# synaptojanin 2 binding protein (SYNJ2BP), Sus scrofa

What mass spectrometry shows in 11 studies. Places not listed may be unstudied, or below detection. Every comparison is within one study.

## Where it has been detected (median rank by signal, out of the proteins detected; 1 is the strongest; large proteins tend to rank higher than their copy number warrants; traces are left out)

- fermented sausage (Sus scrofa with Lactococcus lactis) | rank 820 of 1900 (1 study)
- sperm | rank 920 of 1700 (1 study)
- right ventricle | rank 1700 of 5000 (1 study)
- longissimus dorsi muscle | rank 1800 of 5100 (1 study)
- right atrium | rank 2000 of 5200 (1 study)
- pancreatic ductal organoids | rank 2500 of 8300 (1 study)
- left atrium | rank 2100 of 5200 (1 study)
- left ventricle | rank 2100 of 5000 (1 study)
- pancreas | rank 2600 of 6900 (1 study)
- liver | rank 2500 of 5600 (1 study)
- lung | rank 2300 of 4600 (1 study)
- duodenum | rank 2400 of 3500 (1 study)
- lung | rank 3300 of 6100 (1 study)
- caudate nucleus | rank 3300 of 5100 (1 study)